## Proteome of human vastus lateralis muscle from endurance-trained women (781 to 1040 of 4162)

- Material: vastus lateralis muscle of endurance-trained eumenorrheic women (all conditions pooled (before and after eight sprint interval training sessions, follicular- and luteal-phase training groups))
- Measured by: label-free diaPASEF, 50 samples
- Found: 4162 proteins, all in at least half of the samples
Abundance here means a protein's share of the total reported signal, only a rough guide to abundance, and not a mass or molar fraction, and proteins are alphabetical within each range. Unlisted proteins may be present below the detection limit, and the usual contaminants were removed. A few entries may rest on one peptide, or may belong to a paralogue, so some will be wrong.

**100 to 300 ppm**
- ABHD14B Putative protein-lysine deacylase ABHD14B [Q96IU4]
- BDH1 D-beta-hydroxybutyrate dehydrogenase, mitochondrial [Q02338]
- CHCHD1 Small ribosomal subunit protein mS37 [Q96BP2]
- DDAH1 N(G),N(G)-dimethylarginine dimethylaminohydrolase 1 [O94760]
- DDX39B Spliceosome RNA helicase DDX39B [Q13838]
- DGLUCY D-glutamate cyclase, mitochondrial [Q7Z3D6]
- DNM1L Dynamin-1-like protein [O00429]
- EHD3 EH domain-containing protein 3 [Q9NZN3]
- EHHADH Peroxisomal bifunctional enzyme [Q08426]
- GRB2 Growth factor receptor-bound protein 2 [P62993]
- IDH3G Isocitrate dehydrogenase [NAD] subunit gamma, mitochondrial [P51553]
- ISOC2 Isochorismatase domain-containing protein 2 [Q96AB3]
- KGD4 Alpha-ketoglutarate dehydrogenase component 4 [P82909]
- MTCH2 Mitochondrial carrier homolog 2 [Q9Y6C9]
- NDUFA3 NADH dehydrogenase [ubiquinone] 1 alpha subcomplex subunit 3 [O95167]
- PAFAH1B1 Platelet-activating factor acetylhydrolase IB subunit beta [P43034]
- PCYT2 Ethanolamine-phosphate cytidylyltransferase [Q99447]
- PERM1 PGC-1 and ERR-induced regulator in muscle protein 1 [Q5SV97]
- PRPF39 Pre-mRNA-processing factor 39 [Q86UA1]
- PRXL2A Peroxiredoxin-like 2A [Q9BRX8]
- PSMD1 26S proteasome non-ATPase regulatory subunit 1 [Q99460]
- PTRHD1 Putative peptidyl-tRNA hydrolase PTRHD1 [Q6GMV3]
- RPL22 Large ribosomal subunit protein eL22 [P35268]
- RPL9 Large ribosomal subunit protein uL6 [P32969]
- RTN4 Reticulon-4 [Q9NQC3]
- SNTB1 Beta-1-syntrophin [Q13884]
- STBD1 Starch-binding domain-containing protein 1 [O95210]
- TUBA8 Tubulin alpha-8 chain [Q9NY65]
- UCHL3 Ubiquitin carboxyl-terminal hydrolase isozyme L3 [P15374]
- YWHAH 14-3-3 protein eta [Q04917]

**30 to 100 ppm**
- ABCB7 Iron-sulfur clusters transporter ABCB7, mitochondrial [O75027]
- ABLIM2 Actin-binding LIM protein 2 [Q6H8Q1]
- ACTN1 Alpha-actinin-1 [P12814]
- AKR7A2 Aflatoxin B1 aldehyde reductase member 2 [O43488]
- ALDH7A1 Alpha-aminoadipic semialdehyde dehydrogenase [P49419]
- ALPK3 Alpha-protein kinase 3 [Q96L96]
- ANK3 Ankyrin-3 [Q12955]
- ANXA1 Annexin A1 [P04083]
- ANXA3 Annexin A3 [P12429]
- APOA2 Apolipoprotein A-II [P02652]
- APOC3 Apolipoprotein C-III [P02656]
- APOH Beta-2-glycoprotein 1 [P02749]
- ARPC2 Actin-related protein 2/3 complex subunit 2 [O15144]
- ARPP19 cAMP-regulated phosphoprotein 19 [P56211]
- ATAD1 Outer mitochondrial transmembrane helix translocase [Q8NBU5]
- ATAD3A ATPase family AAA domain-containing protein 3A [Q9NVI7]
- BLVRA Biliverdin reductase A [P53004]
- CACNB1 Voltage-dependent L-type calcium channel subunit beta-1 [Q02641]
- CAMK2A Calcium/calmodulin-dependent protein kinase type II subunit alpha [Q9UQM7]
- CAPN2 Calpain-2 catalytic subunit [P17655]
- CAVIN4 Caveolae-associated protein 4 [Q5BKX8]
- CCDC124 Coiled-coil domain-containing protein 124 [Q96CT7]
- CCT4 T-complex protein 1 subunit delta [P50991]
- CCT7 T-complex protein 1 subunit eta [Q99832]
- CD2AP CD2-associated protein [Q9Y5K6]
- CD59 CD59 glycoprotein [P13987]
- CEFIP Cardiac-enriched FHL2-interacting protein [Q711Q0]
- CES2 Cocaine esterase [O00748]
- CHCHD2 Coiled-coil-helix-coiled-coil-helix domain-containing protein 2 [Q9Y6H1]
- CLIC5 Chloride intracellular channel protein 5 [Q9NZA1]
- CLIP1 CAP-Gly domain-containing linker protein 1 [P30622]
- CMC1 COX assembly mitochondrial protein homolog [Q7Z7K0]
- COA6 Cytochrome c oxidase assembly factor 6 homolog [Q5JTJ3]
- COPS4 COP9 signalosome complex subunit 4 [Q9BT78]
- COPS5 COP9 signalosome complex subunit 5 [Q92905]
- COPS7A COP9 signalosome complex subunit 7a [Q9UBW8]
- COX20 Cytochrome c oxidase assembly protein COX20, mitochondrial [Q5RI15]
- CP Ceruloplasmin [P00450]
- CRKL Crk-like protein [P46109]
- CUL5 Cullin-5 [Q93034]
- CUTC Copper homeostasis protein cutC homolog [Q9NTM9]
- DAG1 Dystroglycan 1 [Q14118]
- DARS1 Aspartate--tRNA ligase, cytoplasmic [P14868]
- DCTN2 Dynactin subunit 2 [Q13561]
- DDX3X ATP-dependent RNA helicase DDX3X [O00571]
- DHRS7B Dehydrogenase/reductase SDR family member 7B [Q6IAN0]
- DHRS7C Dehydrogenase/reductase SDR family member 7C [A6NNS2]
- DIAPH1 Protein diaphanous homolog 1 [O60610]
- DMAC2L ATP synthase subunit s, mitochondrial [Q99766]
- DNAJA2 DnaJ homolog subfamily A member 2 [O60884]
- DNAJA4 DnaJ homolog subfamily A member 4 [Q8WW22]
- DNPEP Aspartyl aminopeptidase [Q9ULA0]
- DTNA Dystrobrevin alpha [Q9Y4J8]
- DYNC1I2 Cytoplasmic dynein 1 intermediate chain 2 [Q13409]
- EDF1 Endothelial differentiation-related factor 1 [O60869]
- EEF1B2 Elongation factor 1-beta [P24534]
- EIF3F Eukaryotic translation initiation factor 3 subunit F [O00303]
- EIF3J Eukaryotic translation initiation factor 3 subunit J [O75822]
- EIF5 Eukaryotic translation initiation factor 5 [P55010]
- ELOC Elongin-C [Q15369]
- FAM162A Protein FAM162A [Q96A26]
- FARSA Phenylalanine--tRNA ligase alpha subunit [Q9Y285]
- FARSB Phenylalanine--tRNA ligase beta subunit [Q9NSD9]
- FAU Ubiquitin-like FUBI-ribosomal protein eS30 fusion protein [P62861]
- FECH Ferrochelatase, mitochondrial [P22830]
- FMC1 Protein FMC1 homolog [Q96HJ9]
- FN1 Fibronectin [P02751]
- GCDH Glutaryl-CoA dehydrogenase, mitochondrial [Q92947]
- GDI1 Rab GDP dissociation inhibitor alpha [P31150]
- GET3 ATPase GET3 [O43681]
- GGCT Gamma-glutamylcyclotransferase [O75223]
- GLRX3 Glutaredoxin-3 [O76003]
- GNPDA1 Glucosamine-6-phosphate deaminase 1 [P46926]
- GPS1 COP9 signalosome complex subunit 1 [Q13098]
- GPX4 Phospholipid hydroperoxide glutathione peroxidase GPX4 [P36969]
- GSTT1 Glutathione S-transferase theta-1 [P30711]
- GSTZ1 Maleylacetoacetate isomerase [O43708]
- H2BC20P/H2BC19P Putative histone H2B type 2-C [Q6DN03]
- HAGH Hydroxyacylglutathione hydrolase, mitochondrial [Q16775]
- HBG2 Hemoglobin subunit gamma-2 [P69892]
- HDHD2 Haloacid dehalogenase-like hydrolase domain-containing protein 2 [Q9H0R4]
- HIGD2A HIG1 domain family member 2A, mitochondrial [Q9BW72]
- HINT3 Adenosine 5'-monophosphoramidase HINT3 [Q9NQE9]
- HNRNPM Heterogeneous nuclear ribonucleoprotein M [P52272]
- HNRNPU Heterogeneous nuclear ribonucleoprotein U [Q00839]
- HP Haptoglobin [P00738]
- HSD17B10 3-hydroxyacyl-CoA dehydrogenase type-2 [Q99714]
- HSPB3 Heat shock protein beta-3 [Q12988]
- IGHM Immunoglobulin heavy constant mu [P01871]
- IGHV3-9/IGHV3-43D Immunoglobulin heavy variable 3-9 [P01782]
- ISCA2 Iron-sulfur cluster assembly 2 homolog, mitochondrial [Q86U28]
- KNG1 Kininogen-1 [P01042]
- KPNA3 Importin subunit alpha-4 [O00505]
- LACTB Serine beta-lactamase-like protein LACTB, mitochondrial [P83111]
- LARS1 Leucine--tRNA ligase, cytoplasmic [Q9P2J5]
- LDAF1 Lipid droplet assembly factor 1 [Q96B96]
- LONP1 Lon protease homolog, mitochondrial [P36776]
- MAT2B Methionine adenosyltransferase 2 subunit beta [Q9NZL9]
- MCU Calcium uniporter protein, mitochondrial [Q8NE86]
- ME1 NADP-dependent malic enzyme [P48163]
- MECR Enoyl-[acyl-carrier-protein] reductase, mitochondrial [Q9BV79]
- METAP2 Methionine aminopeptidase 2 [P50579]
- MPST 3-mercaptopyruvate sulfurtransferase [P25325]
- MRPS22 Small ribosomal subunit protein mS22 [P82650]
- MSN Moesin [P26038]
- MT-CO1 Cytochrome c oxidase subunit 1 [P00395]
- MT-ND3 NADH-ubiquinone oxidoreductase chain 3 [P03897]
- MYH11 Myosin-11 [P35749]
- MYL6 Myosin light polypeptide 6 [P60660]
- MYLK3 Myosin light chain kinase 3 [Q32MK0]
- MYO18A Unconventional myosin-XVIIIa [Q92614]
- NAPA Alpha-soluble NSF attachment protein [P54920]
- NARS1 Asparagine--tRNA ligase, cytoplasmic [O43776]
- NDUFAF2 NADH dehydrogenase [ubiquinone] 1 alpha subcomplex assembly factor 2 [Q8N183]
- NDUFB1 NADH dehydrogenase [ubiquinone] 1 beta subcomplex subunit 1 [O75438]
- NDUFB7 NADH dehydrogenase [ubiquinone] 1 beta subcomplex subunit 7 [P17568]
- NDUFS6 NADH dehydrogenase [ubiquinone] iron-sulfur protein 6, mitochondrial [O75380]
- NIT2 Omega-amidase NIT2 [Q9NQR4]
- NT5C1A Cytosolic 5'-nucleotidase 1A [Q9BXI3]
- OCIAD1 OCIA domain-containing protein 1 [Q9NX40]
- OXSR1 Serine/threonine-protein kinase OSR1 [O95747]
- PA2G4 Proliferation-associated protein 2G4 [Q9UQ80]
- PAFAH1B2 Platelet-activating factor acetylhydrolase IB subunit alpha2 [P68402]
- PARP1 Poly [ADP-ribose] polymerase 1 [P09874]
- PCBD1 Pterin-4-alpha-carbinolamine dehydratase [P61457]
- PET100 Protein PET100 homolog, mitochondrial [P0DJ07]
- PFKFB1 6-phosphofructo-2-kinase/fructose-2,6-bisphosphatase 1 [P16118]
- PGD 6-phosphogluconate dehydrogenase, decarboxylating [P52209]
- PGLS 6-phosphogluconolactonase [O95336]
- PGRMC2 Membrane-associated progesterone receptor component 2 [O15173]
- PIP4K2A Phosphatidylinositol 5-phosphate 4-kinase type-2 alpha [P48426]
- PLAA Phospholipase A-2-activating protein [Q9Y263]
- PLCD4 1-phosphatidylinositol 4,5-bisphosphate phosphodiesterase delta-4 [Q9BRC7]
- PLGRKT Plasminogen receptor (KT) [Q9HBL7]
- PLIN5 Perilipin-5 [Q00G26]
- PNPO Pyridoxine-5'-phosphate oxidase [Q9NVS9]
- PNPT1 Polyribonucleotide nucleotidyltransferase 1, mitochondrial [Q8TCS8]
- PPIB Peptidyl-prolyl cis-trans isomerase B [P23284]
- PPIF Peptidyl-prolyl cis-trans isomerase F, mitochondrial [P30405]
- PPP1R3A Protein phosphatase 1 regulatory subunit 3A [Q16821]
- PPP1R7 Protein phosphatase 1 regulatory subunit 7 [Q15435]
- PRELP Prolargin [P51888]
- PRKAA2 5'-AMP-activated protein kinase catalytic subunit alpha-2 [P54646]
- PRKAG1 5'-AMP-activated protein kinase subunit gamma-1 [P54619]
- PRKAR1B cAMP-dependent protein kinase type I-beta regulatory subunit [P31321]
- PRKDC DNA-dependent protein kinase catalytic subunit [P78527]
- PROB1 Proline-rich basic protein 1 [E7EW31]
- PSMA2 Proteasome subunit alpha type-2 [P25787]
- PSMB3 Proteasome subunit beta type-3 [P49720]
- PSMC1 26S proteasome regulatory subunit 4 [P62191]
- PSMC4 26S proteasome regulatory subunit 6B [P43686]
- PSMD12 26S proteasome non-ATPase regulatory subunit 12 [O00232]
- PSMD14 26S proteasome non-ATPase regulatory subunit 14 [O00487]
- PSMD4 26S proteasome non-ATPase regulatory subunit 4 [P55036]
- PSMD6 26S proteasome non-ATPase regulatory subunit 6 [Q15008]
- PSMD7 26S proteasome non-ATPase regulatory subunit 7 [P51665]
- PSMF1 Proteasome inhibitor PI31 subunit [Q92530]
- PTGR2 Prostaglandin reductase 2 [Q8N8N7]
- PURA Transcriptional activator protein Pur-alpha [Q00577]
- QDPR Dihydropteridine reductase [P09417]
- RAB11B Ras-related protein Rab-11B [Q15907]
- RAB5A Ras-related protein Rab-5A [P20339]
- RAD23B UV excision repair protein RAD23 homolog B [P54727]
- RARS1 Arginine--tRNA ligase, cytoplasmic [P54136]
- RBX1 E3 ubiquitin-protein ligase RBX1 [P62877]
- RCC2 Protein RCC2 [Q9P258]
- RPL13 Large ribosomal subunit protein eL13 [P26373]
- RPL13A Large ribosomal subunit protein uL13 [P40429]
- RPL14 Large ribosomal subunit protein eL14 [P50914]
- RPL17 Large ribosomal subunit protein uL22 [P18621]
- RPL19 Large ribosomal subunit protein eL19 [P84098]
- RPL26/RPL26L1 Large ribosomal subunit protein uL24 [P61254]
- RPL27 Large ribosomal subunit protein eL27 [P61353]
- RPL31 Large ribosomal subunit protein eL31 [P62899]
- RPL34 Large ribosomal subunit protein eL34 [P49207]
- RPL38 Large ribosomal subunit protein eL38 [P63173]
- RPS15A Small ribosomal subunit protein uS8 [P62244]
- RPS3A Small ribosomal subunit protein eS1 [P61247]
- RPS6KA3 Ribosomal protein S6 kinase alpha-3 [P51812]
- RSU1 Ras suppressor protein 1 [Q15404]
- RTCA RNA 3'-terminal phosphate cyclase [O00442]
- SARS1 Serine--tRNA ligase, cytoplasmic [P49591]
- SARS2 Serine--tRNA ligase, mitochondrial [Q9NP81]
- SDHC Succinate dehydrogenase cytochrome b560 subunit, mitochondrial [Q99643]
- SDR39U1 Epimerase family protein SDR39U1 [Q9NRG7]
- SEC22B Vesicle-trafficking protein SEC22b [O75396]
- SERPING1 Plasma protease C1 inhibitor [P05155]
- SGCA Alpha-sarcoglycan [Q16586]
- SGCG Gamma-sarcoglycan [Q13326]
- SIRT5 NAD-dependent protein deacylase sirtuin-5, mitochondrial [Q9NXA8]
- SLC16A3 Monocarboxylate transporter 4 [O15427]
- SLIRP SRA stem-loop-interacting RNA-binding protein, mitochondrial [Q9GZT3]
- SNRPD3 Small nuclear ribonucleoprotein Sm D3 [P62318]
- SNTB2 Beta-2-syntrophin [Q13425]
- SPG7 Mitochondrial inner membrane m-AAA protease component paraplegin [Q9UQ90]
- SPR Sepiapterin reductase [P35270]
- SPRYD4 SPRY domain-containing protein 4 [Q8WW59]
- SPTAN1 Spectrin alpha chain, non-erythrocytic 1 [Q13813]
- SPTBN1 Spectrin beta chain, non-erythrocytic 1 [Q01082]
- STIM1 Stromal interaction molecule 1 [Q13586]
- STOML2 Stomatin-like protein 2, mitochondrial [Q9UJZ1]
- STRAP Serine-threonine kinase receptor-associated protein [Q9Y3F4]
- SYNCRIP Heterogeneous nuclear ribonucleoprotein Q [O60506]
- SYNE2 Nesprin-2 [Q8WXH0]
- SYNJ2BP Synaptojanin-2-binding protein [P57105]
- TAGLN Transgelin [Q01995]
- TAGLN2 Transgelin-2 [P37802]
- TBCA Tubulin-specific chaperone A [O75347]
- TGFBI Transforming growth factor-beta-induced protein ig-h3 [Q15582]
- TGM2 Protein-glutamine gamma-glutamyltransferase 2 [P21980]
- TLN2 Talin-2 [Q9Y4G6]
- TMEM11 Transmembrane protein 11, mitochondrial [P17152]
- TMEM143 Transmembrane protein 143 [Q96AN5]
- TMEM38A Trimeric intracellular cation channel type A [Q9H6F2]
- TMEM43 Transmembrane protein 43 [Q9BTV4]
- TMLHE Trimethyllysine dioxygenase, mitochondrial [Q9NVH6]
- TNC Tenascin [P24821]
- TOMM22 Mitochondrial import receptor subunit TOM22 homolog [Q9NS69]
- TPD52L2 Tumor protein D54 [O43399]
- TRDN Triadin [Q13061]
- TRIP10 Cdc42-interacting protein 4 [Q15642]
- TRMT10C tRNA methyltransferase 10 homolog C [Q7L0Y3]
- TWF2 Twinfilin-2 [Q6IBS0]
- UBE2D4 Ubiquitin-conjugating enzyme E2 D4 [Q9Y2X8]
- UBE2M NEDD8-conjugating enzyme Ubc12 [P61081]
- UBE2V2 Ubiquitin-conjugating enzyme E2 variant 2 [Q15819]
- UQCRH Cytochrome b-c1 complex subunit 6, mitochondrial [P07919]
- URM1 Ubiquitin-related modifier 1 [Q9BTM9]
- VAPA Vesicle-associated membrane protein-associated protein A [Q9P0L0]
- YBX1 Y-box-binding protein 1 [P67809]